== MRAS – Muscle RAS onco homolog in Sus scrofa ==

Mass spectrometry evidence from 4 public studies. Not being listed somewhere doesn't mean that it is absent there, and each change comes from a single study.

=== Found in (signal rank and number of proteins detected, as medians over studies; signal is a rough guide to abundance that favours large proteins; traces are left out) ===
• caudate nucleus; rank 1300 of 5100 (1 study)
• cerebral cortex; rank 1800 of 4600 (1 study)
• left atrium; rank 3100 of 5200 (1 study)
• lung; rank 3400 of 6100 (1 study)
• left ventricle; rank 3400 of 5000 (1 study)
• right atrium; rank 3500 of 5200 (1 study)

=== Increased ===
• 240 days vs 60 days of age, in backfat of Ningxiang barrow pigs: 1.4x (n=3)
• 360 days vs 60 days of age, in backfat of Ningxiang barrow pigs: 1.3x (n=3)